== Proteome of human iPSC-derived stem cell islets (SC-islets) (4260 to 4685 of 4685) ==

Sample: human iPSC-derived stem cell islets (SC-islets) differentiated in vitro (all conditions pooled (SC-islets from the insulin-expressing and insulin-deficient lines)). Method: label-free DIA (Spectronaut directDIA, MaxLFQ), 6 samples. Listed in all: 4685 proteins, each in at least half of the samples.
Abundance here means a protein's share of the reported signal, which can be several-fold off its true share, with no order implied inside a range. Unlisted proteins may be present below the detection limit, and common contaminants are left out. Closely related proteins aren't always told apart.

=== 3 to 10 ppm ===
gene	protein
ABCB10	ATP-binding cassette sub-family B member 10, mitochondrial
ABCD1	ATP-binding cassette sub-family D member 1
ABHD4	(Lyso)-N-acylphosphatidylethanolamine lipase
ABR	Active breakpoint cluster region-related protein
ABRAXAS1	BRCA1-A complex subunit Abraxas 1
ACP3	Prostatic acid phosphatase
ADARB1	Double-stranded RNA-specific editase 1
ADPGK	ADP-dependent glucokinase
AFTPH	Aftiphilin
AGPAT5	1-acyl-sn-glycerol-3-phosphate acyltransferase epsilon
AKAP9	A-kinase anchor protein 9
AKR1C1	Aldo-keto reductase family 1 member C1
AKT2	RAC-beta serine/threonine-protein kinase
AMDHD2	N-acetylglucosamine-6-phosphate deacetylase
ANAPC4	Anaphase-promoting complex subunit 4
ANKRD52	Serine/threonine-protein phosphatase 6 regulatory ankyrin repeat subunit C
ANTXR1	Anthrax toxin receptor 1
APOBEC3B	DNA dC->dU-editing enzyme APOBEC-3B
ARHGEF11	Rho guanine nucleotide exchange factor 11
ARID4B	AT-rich interactive domain-containing protein 4B
ARIH2	E3 ubiquitin-protein ligase ARIH2
ARL6	ADP-ribosylation factor-like protein 6
ARMC9	LisH domain-containing protein ARMC9
ARMCX1	Armadillo repeat-containing X-linked protein 1
ARRB1	Beta-arrestin-1
ASAP2	Arf-GAP with SH3 domain, ANK repeat and PH domain-containing protein 2
ATL1	Atlastin-1
B3GNT7	UDP-GlcNAc:betaGal beta-1,3-N-acetylglucosaminyltransferase 7
B9D2	B9 domain-containing protein 2
BAG5	BAG family molecular chaperone regulator 5
BCR	Breakpoint cluster region protein
BEND3	BEN domain-containing protein 3
BPTF	Nucleosome-remodeling factor subunit BPTF
C1orf21	Uncharacterized protein C1orf21
C2orf15	Uncharacterized protein C2orf15
CA5B	Carbonic anhydrase 5B, mitochondrial
CARD8	Caspase recruitment domain-containing protein 8
CARS2	Probable cysteine--tRNA ligase, mitochondrial
CASP2	Caspase-2
CBFA2T2	Protein CBFA2T2
CCNT1	Cyclin-T1
CCZ1B/CCZ1	Vacuolar fusion protein CCZ1 homolog B
CDK13	Cyclin-dependent kinase 13
CDK16	Cyclin-dependent kinase 16
CEACAM5	Cell adhesion molecule CEACAM5
CELSR3	Cadherin EGF LAG seven-pass G-type receptor 3
CGREF1	Cell growth regulator with EF hand domain protein 1
CHD1	Chromodomain-helicase-DNA-binding protein 1
CHD8	Chromodomain-helicase-DNA-binding protein 8
CHID1	Chitinase domain-containing protein 1
CHMP4C	Charged multivesicular body protein 4c
CHUK	Inhibitor of nuclear factor kappa-B kinase subunit alpha
CLCA1	Calcium-activated chloride channel regulator 1
CNOT6L	CCR4-NOT transcription complex subunit 6-like
CNTROB	Centrobin
COBLL1	Cordon-bleu protein-like 1
COG1	Conserved oligomeric Golgi complex subunit 1
COL14A1	Collagen alpha-1(XIV) chain
CPPED1	Serine/threonine-protein phosphatase CPPED1
CRHBP	Corticotropin-releasing factor-binding protein
CTIF	CBP80/20-dependent translation initiation factor
CTNNA2	Catenin alpha-2
CWC22	Pre-mRNA-splicing factor CWC22 homolog
DAGLB	Diacylglycerol lipase-beta
DDX10	Probable ATP-dependent RNA helicase DDX10
DDX56	Probable ATP-dependent RNA helicase DDX56
DHRS7B	Dehydrogenase/reductase SDR family member 7B
DIP2B	Disco-interacting protein 2 homolog B
DMD	Dystrophin
DMXL2	DmX-like protein 2
DOCK6	Dedicator of cytokinesis protein 6
DPH1	2-(3-amino-3-carboxypropyl)histidine synthase subunit 1
DPP9	Dipeptidyl peptidase 9
DST	Dystonin
DUSP11	RNA/RNP complex-1-interacting phosphatase
DUSP12	Dual specificity protein phosphatase 12
DVL2	Segment polarity protein dishevelled homolog DVL-2
DYNC2LI1	Cytoplasmic dynein 2 light intermediate chain 1
EGFR	Epidermal growth factor receptor
EHBP1L1	EH domain-binding protein 1-like protein 1
EHMT1	Histone-lysine N-methyltransferase EHMT1
EMILIN1	EMILIN-1
ERMN	Ermin
ESRP1	Epithelial splicing regulatory protein 1
EXOC6B	Exocyst complex component 6B
FAM114A2	Protein FAM114A2
FAM83H	Protein FAM83H
FCHSD1	F-BAR and double SH3 domains protein 1
FEZ2	Fasciculation and elongation protein zeta-2
FGD3	FYVE, RhoGEF and PH domain-containing protein 3
FHIP2A	FHF complex subunit HOOK interacting protein 2A
FOXJ3	Forkhead box protein J3
FTSJ3	pre-rRNA 2'-O-ribose RNA methyltransferase FTSJ3
FYCO1	FYVE and coiled-coil domain-containing protein 1
GCNT2	N-acetyllactosaminide beta-1,6-N-acetylglucosaminyl-transferase
GIP	Gastric inhibitory polypeptide
GKAP1	G kinase-anchoring protein 1
GMNN	Geminin
GPRIN1	G protein-regulated inducer of neurite outgrowth 1
GPRIN3	G protein-regulated inducer of neurite outgrowth 3
GRB7	Growth factor receptor-bound protein 7
GSTCD	Glutathione S-transferase C-terminal domain-containing protein
GTF2H2/GTF2H2C	General transcription factor IIH subunit 2
HDAC3	Histone deacetylase 3
HEATR5A	HEAT repeat-containing protein 5A
HEATR6	HEAT repeat-containing protein 6
HERC1	Probable E3 ubiquitin-protein ligase HERC1
HERC2	E3 ubiquitin-protein ligase HERC2
HERC4	Probable E3 ubiquitin-protein ligase HERC4
HLCS	Biotin--protein ligase
HRC	Sarcoplasmic reticulum histidine-rich calcium-binding protein
IFIT5	Interferon-induced protein with tetratricopeptide repeats 5
IFT57	Intraflagellar transport protein 57 homolog
IGDCC3	Immunoglobulin superfamily DCC subclass member 3
IGF1R	Insulin-like growth factor 1 receptor
INTS10	Integrator complex subunit 10
INTS15	Integrator complex subunit 15
INTS2	Integrator complex subunit 2
INTS9	Integrator complex subunit 9
ISG20L2	Interferon-stimulated 20 kDa exonuclease-like 2
ITGB4	Integrin beta-4
ITPR3	Inositol 1,4,5-trisphosphate-gated calcium channel ITPR3
ITSN2	Intersectin-2
KIAA1671	Uncharacterized protein KIAA1671
KIRREL1	Kin of IRRE-like protein 1
LAGE3	EKC/KEOPS complex subunit LAGE3
LARP1B	La-related protein 1B
LFNG	Beta-1,3-N-acetylglucosaminyltransferase lunatic fringe
LMTK2	Serine/threonine-protein kinase LMTK2
LRCH3	DISP complex protein LRCH3
LRP2	Low-density lipoprotein receptor-related protein 2
LRRN4	Leucine-rich repeat neuronal protein 4
MAP2K6	Dual specificity mitogen-activated protein kinase kinase 6
MAP4K3	Mitogen-activated protein kinase kinase kinase kinase 3
MAPK8	Mitogen-activated protein kinase 8
MCC	Colorectal mutant cancer protein
MED12	Mediator of RNA polymerase II transcription subunit 12
METTL1	tRNA (guanine-N(7)-)-methyltransferase
MKI67	Proliferation marker protein Ki-67
MLH1	DNA mismatch repair protein Mlh1
MLX	Max-like protein X
MON2	Protein MON2 homolog
MPDZ	Multiple PDZ domain protein
MRM1	rRNA methyltransferase 1, mitochondrial
MRM3	rRNA methyltransferase 3, mitochondrial
MRPL2	Large ribosomal subunit protein uL2m
MSH3	DNA mismatch repair protein Msh3
MTMR1	Phosphatidylinositol-3-phosphate phosphatase MTMR1
MTMR9	Myotubularin-related protein 9
MTSS2	Protein MTSS 2
MUC1	Mucin-1
MVB12B	Multivesicular body subunit 12B
MYCBP2	E3 ubiquitin-protein ligase MYCBP2
MYH14	Myosin-14
MYL3	Myosin light chain 3
MYO9B	Unconventional myosin-IXb
MYRF	Myelin regulatory factor
NADSYN1	Glutamine-dependent NAD(+) synthetase
NBEA	Neurobeachin
NCKIPSD	NCK-interacting protein with SH3 domain
NDC1	Nucleoporin NDC1
NECTIN4	Nectin-4
NEK3	Serine/threonine-protein kinase Nek3
NFKBIB	NF-kappa-B inhibitor beta
NFKBIE	NF-kappa-B inhibitor epsilon
NKX2-2	Homeobox protein Nkx-2.2
NLRX1	NLR family member X1
NOL11	Nucleolar protein 11
NPDC1	Neural proliferation differentiation and control protein 1
NR3C1	Glucocorticoid receptor
NRCAM	Neuronal cell adhesion molecule
NSRP1	Nuclear speckle splicing regulatory protein 1
NUSAP1	Nucleolar and spindle-associated protein 1
ODF2	Outer dense fiber protein 2
OGFRL1	Opioid growth factor receptor-like protein 1
OPTN	Optineurin
ORC3	Origin recognition complex subunit 3
ORMDL3	ORM1-like protein 3
OXLD1	Oxidoreductase-like domain-containing protein 1
OXR1	Oxidation resistance protein 1
OXSM	3-oxoacyl-[acyl-carrier-protein] synthase, mitochondrial
P2RX4	P2X purinoceptor 4
P3H3	Prolyl 3-hydroxylase 3
PACS2	Phosphofurin acidic cluster sorting protein 2
PANK1	Pantothenate kinase 1
PCIF1	mRNA (2'-O-methyladenosine-N(6)-)-methyltransferase
PCYOX1L	Prenylcysteine oxidase 1-like
PDE3A	cGMP-inhibited 3',5'-cyclic phosphodiesterase 3A
PDE4DIP	Myomegalin
PDXK	Pyridoxal kinase
PGAM2	Phosphoglycerate mutase 2
PHKA1	Phosphorylase b kinase regulatory subunit alpha, skeletal muscle isoform
PI4KA	Phosphatidylinositol 4-kinase alpha
PI4KB	Phosphatidylinositol 4-kinase beta
PIAS1	E3 SUMO-protein ligase PIAS1
PIK3R1	Phosphatidylinositol 3-kinase regulatory subunit alpha
PIP5K1C	Phosphatidylinositol 4-phosphate 5-kinase type-1 gamma
PLCB3	1-phosphatidylinositol 4,5-bisphosphate phosphodiesterase beta-3
PLEKHA6	Pleckstrin homology domain-containing family A member 6
PLXDC2	Plexin domain-containing protein 2
PLXNB1	Plexin-B1
POLA1	DNA polymerase alpha catalytic subunit
POLG	DNA polymerase subunit gamma-1
POLR1A	DNA-directed RNA polymerase I subunit RPA1
POLR3A	DNA-directed RNA polymerase III subunit RPC1
POLR3D	DNA-directed RNA polymerase III subunit RPC4
PPP1R13B	Apoptosis-stimulating of p53 protein 1
PPP2R5A	Serine/threonine-protein phosphatase 2A 56 kDa regulatory subunit alpha isoform
PPWD1	Peptidylprolyl isomerase domain and WD repeat-containing protein 1
PRKAG1	5'-AMP-activated protein kinase subunit gamma-1
PRKCG	Protein kinase C gamma type
PROM1	Prominin-1
PRPF39	Pre-mRNA-processing factor 39
PRSS12	Neurotrypsin
PSMG3	Proteasome assembly chaperone 3
PTP4A1	Protein tyrosine phosphatase type IVA 1
PTPN9	Tyrosine-protein phosphatase non-receptor type 9
PUM3	Pumilio homolog 3
RAB2B	Ras-related protein Rab-2B
RAB38	Ras-related protein Rab-38
RASA1	Ras GTPase-activating protein 1
RBFA	Putative ribosome-binding factor A, mitochondrial
RBM19	Probable RNA-binding protein 19
RBPMS	RNA-binding protein with multiple splicing
RERE	Arginine-glutamic acid dipeptide repeats protein
RFC3	Replication factor C subunit 3
RICTOR	Rapamycin-insensitive companion of mTOR
RIF1	Telomere-associated protein RIF1
RIPK1	Receptor-interacting serine/threonine-protein kinase 1
RNF170	E3 ubiquitin-protein ligase RNF170
RNF181	E3 ubiquitin-protein ligase RNF181
RREB1	Ras-responsive element-binding protein 1
RSF1	Remodeling and spacing factor 1
SCAI	Protein SCAI
SCEL	Sciellin
SDC4	Syndecan-4
SETMAR	Histone-lysine N-methyltransferase SETMAR
SH2D4A	SH2 domain-containing protein 4A
SIKE1	Suppressor of IKBKE 1
SIN3B	Paired amphipathic helix protein Sin3b
SKIL	Ski-like protein
SLC12A4	Solute carrier family 12 member 4
SLC29A4	Equilibrative nucleoside transporter 4
SLC30A9	Proton-coupled zinc antiporter SLC30A9, mitochondrial
SLC4A2	Anion exchange protein 2
SLC4A7	Sodium bicarbonate cotransporter 3
SLU7	Pre-mRNA-splicing factor SLU7
SMAD2	Mothers against decapentaplegic homolog 2
SMAP	Small acidic protein
SNTB1	Beta-1-syntrophin
SORBS3	Vinexin
SPAST	Spastin
SPEN	Msx2-interacting protein
SPINDOC	Spindlin interactor and repressor of chromatin-binding protein
SRCAP	Helicase SRCAP
ST6GALNAC5	Alpha-N-acetylgalactosaminide alpha-2,6-sialyltransferase 5
SULF2	Extracellular sulfatase Sulf-2
TAF5	Transcription initiation factor TFIID subunit 5
TARS2	Threonine--tRNA ligase, mitochondrial
TBC1D15	TBC1 domain family member 15
TBC1D22A	TBC1 domain family member 22A
TBC1D9B	TBC1 domain family member 9B
TCEAL2	Transcription elongation factor A protein-like 2
TCF12	Transcription factor 12
TCF20	Transcription factor 20
TERF2	Telomeric repeat-binding factor 2
TGFBRAP1	Transforming growth factor-beta receptor-associated protein 1
TH	Tyrosine 3-monooxygenase
TJP3	Tight junction protein ZO-3
TLK2	Serine/threonine-protein kinase tousled-like 2
TMEM132A	Transmembrane protein 132A
TMEM35A	Novel acetylcholine receptor chaperone
TMEM41A	Transmembrane protein 41A
TMX2	Thioredoxin-related transmembrane protein 2
TNFAIP8	Tumor necrosis factor alpha-induced protein 8
TPGS1	Tubulin polyglutamylase complex subunit 1
TRAF3IP1	TRAF3-interacting protein 1
TRAPPC8	Trafficking protein particle complex subunit 8
TRIM27	Zinc finger protein RFP
TRIP13	Pachytene checkpoint protein 2 homolog
TTC17	Tetratricopeptide repeat protein 17
TTC21B	Tetratricopeptide repeat protein 21B
TTYH3	Protein tweety homolog 3
TUBGCP4	Gamma-tubulin complex component 4
TXNL4A	Thioredoxin-like protein 4A
UAP1L1	UDP-N-acetylhexosamine pyrophosphorylase-like protein 1
UBE4B	Ubiquitin conjugation factor E4 B
UBR2	E3 ubiquitin-protein ligase UBR2
UBXN2B	UBX domain-containing protein 2B
ULK3	Serine/threonine-protein kinase ULK3
UPRT	Uracil phosphoribosyltransferase homolog
URB2	Unhealthy ribosome biogenesis protein 2 homolog
USP19	Ubiquitin carboxyl-terminal hydrolase 19
USP34	Ubiquitin carboxyl-terminal hydrolase 34
VASN	Vasorin
VIRMA	Protein virilizer homolog
VPS35L	VPS35 endosomal protein-sorting factor-like
VPS39	Vam6/Vps39-like protein
WASHC5	WASH complex subunit 5
WDHD1	WD repeat and HMG-box DNA-binding protein 1
WDR59	GATOR2 complex protein WDR59
WDR74	WD repeat-containing protein 74
WDR81	WD repeat-containing protein 81
WEE1	Wee1-like protein kinase
XPO4	Exportin-4
ZFX	Zinc finger X-chromosomal protein
ZMYND8	MYND-type zinc finger-containing chromatin reader ZMYND8
ZNF462	Zinc finger protein 462
ZNF512B	Zinc finger protein 512B
ZNF516	Zinc finger protein 516
ZNF598	E3 ubiquitin-protein ligase ZNF598

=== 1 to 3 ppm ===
symbol	protein_name
ACP6	Lysophosphatidic acid phosphatase type 6
AKAP1	A-kinase anchor protein 1, mitochondrial
ANGEL2	Protein angel homolog 2
ANK2	Isoform of Q01484, Ankyrin-2
AP5B1	AP-5 complex subunit beta-1
APC	Adenomatous polyposis coli protein
ARHGAP21	Rho GTPase-activating protein 21
ATP11C	Phospholipid-transporting ATPase IG
ATR	Serine/threonine-protein kinase ATR
B3GALNT1	UDP-GalNAc:beta-1,3-N-acetylgalactosaminyltransferase 1
BRSK2	Serine/threonine-protein kinase BRSK2
BTBD2	BTB/POZ domain-containing protein 2
CACNB3	Voltage-dependent L-type calcium channel subunit beta-3
CAT	Catalase
CBARP	Voltage-dependent calcium channel beta subunit-associated regulatory protein
CCDC102A	Coiled-coil domain-containing protein 102A
CCDC127	Coiled-coil domain-containing protein 127
CDH11	Cadherin-11
CLASP2	CLIP-associating protein 2
CNKSR1	Connector enhancer of kinase suppressor of ras 1
COL12A1	Collagen alpha-1(XII) chain
CRAT	Carnitine O-acetyltransferase
CYFIP2	Cytoplasmic FMR1-interacting protein 2
DCBLD2	Discoidin, CUB and LCCL domain-containing protein 2
DCDC2	Doublecortin domain-containing protein 2
DHPS	Deoxyhypusine synthase
DKK3	Dickkopf-related protein 3
DOCK1	Dedicator of cytokinesis protein 1
DOLPP1	Dolichyldiphosphatase 1
DROSHA	Ribonuclease 3
EHBP1	EH domain-binding protein 1
ELOVL1	Very long chain fatty acid elongase 1
ENSEMBL:ENSBTAP00000031900	taurus) 121 kDa protein
ERCC2	General transcription and DNA repair factor IIH helicase subunit XPD
ERCC3	General transcription and DNA repair factor IIH helicase/translocase subunit XPB
ESRP2	Epithelial splicing regulatory protein 2
ESRRA	Steroid hormone receptor ERR1
FAM234B	Protein FAM234B
FASTKD2	FAST kinase domain-containing protein 2, mitochondrial
FIZ1	Flt3-interacting zinc finger protein 1
GFM2	Ribosome-releasing factor 2, mitochondrial
GJA1	Gap junction alpha-1 protein
GTPBP10	GTP-binding protein 10
HK2	Hexokinase-2
HSPA12A	Heat shock 70 kDa protein 12A
IKBKG	NF-kappa-B essential modulator
IPO13	Importin-13
ITPR2	Inositol 1,4,5-trisphosphate-gated calcium channel ITPR2
KAT7	Histone acetyltransferase KAT7
KCNJ6	G protein-activated inward rectifier potassium channel 2
LMO7	LIM domain only protein 7
LRRC8A	Volume-regulated anion channel subunit LRRC8A
LTN1	E3 ubiquitin-protein ligase listerin
MAP4K5	Mitogen-activated protein kinase kinase kinase kinase 5
MAP9	Microtubule-associated protein 9
MEPCE	7SK snRNA methylphosphate capping enzyme
METTL2B/METTL2A	tRNA N(3)-cytidine methyltransferase METTL2B
MIDEAS	Isoform of Q6PJG2, Mitotic deacetylase-associated SANT domain protein
MINK1	Misshapen-like kinase 1
MORC2	ATPase MORC2
MORC3	MORC family CW-type zinc finger protein 3
MTHFR	Methylenetetrahydrofolate reductase (NADPH)
MTPAP	Poly(A) RNA polymerase, mitochondrial
MYO5A	Unconventional myosin-Va
NAV2	Neuron navigator 2
NEO1	Neogenin
NMB	Neuromedin-B
NSUN5	28S rRNA (cytosine-C(5))-methyltransferase
PCDH1	Protocadherin-1
PCSK9	Proprotein convertase subtilisin/kexin type 9
PDP2	[Pyruvate dehydrogenase [acetyl-transferring]]-phosphatase 2, mitochondrial
PEX16	Peroxisomal membrane protein PEX16
PGAP1	GPI inositol-deacylase
PHF6	PHD finger protein 6
PKN1	Serine/threonine-protein kinase N1
PLA2G4B/JMJD7	Cytosolic phospholipase A2 beta
POSTN	Periostin
PREPL	Prolyl endopeptidase-like
PRUNE1	Exopolyphosphatase PRUNE1
PTPRA	Receptor-type tyrosine-protein phosphatase alpha
RARS2	Probable arginine--tRNA ligase, mitochondrial
RBSN	Rabenosyn-5
RLIM	E3 ubiquitin-protein ligase RLIM
ROR2	Tyrosine-protein kinase transmembrane receptor ROR2
RPS6KA4	Ribosomal protein S6 kinase alpha-4
SEC11C	Signal peptidase complex catalytic subunit SEC11C
SETX	Probable helicase senataxin
SLC43A2	Large neutral amino acids transporter small subunit 4
SMG1	Serine/threonine-protein kinase SMG1
SMG7	Nonsense-mediated mRNA decay factor SMG7
SMG9	Nonsense-mediated mRNA decay factor SMG9
SMPD2	Sphingomyelin phosphodiesterase 2
SPAG1	Sperm-associated antigen 1
STK32C	Serine/threonine-protein kinase 32C
STOM	Stomatin
STRN	Striatin
TELO2	Telomere length regulation protein TEL2 homolog
TMEM70	Transmembrane protein 70, mitochondrial
TRAPPC9	Trafficking protein particle complex subunit 9
UCKL1	Uridine-cytidine kinase-like 1
UGT3A1	UDP-glucuronosyltransferase 3A1
URB1	Nucleolar pre-ribosomal-associated protein 1
VWA8	von Willebrand factor A domain-containing protein 8
WDR45B	WD repeat domain phosphoinositide-interacting protein 3
YJU2	Splicing factor YJU2
ZBTB21	Zinc finger and BTB domain-containing protein 21
ZFYVE16	Zinc finger FYVE domain-containing protein 16
ZHX2	Zinc fingers and homeoboxes protein 2
ZMYM3	Zinc finger MYM-type protein 3
ZWINT	Outer kinetochore KNL1 complex subunit ZWINT
ZYG11B	Protein zyg-11 homolog B

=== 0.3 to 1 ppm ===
gene	description
MYO10	Unconventional myosin-X
RELA	Transcription factor p65
SACS	Sacsin

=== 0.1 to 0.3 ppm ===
gene	description
STS	Steryl-sulfatase